Equus caballus MAPT (microtubule-associated protein tau)

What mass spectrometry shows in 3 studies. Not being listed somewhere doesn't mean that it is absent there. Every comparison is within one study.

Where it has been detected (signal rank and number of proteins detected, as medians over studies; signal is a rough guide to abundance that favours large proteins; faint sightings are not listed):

- right atrium — #590 of 3900 (2 studies, 490 to 690)
- left atrium — #600 of 3100 (3 studies, 460 to 680)
- left ventricle — #660 of 3600 (2 studies, 520 to 800)
- right ventricle — #900 of 4600 (1 study)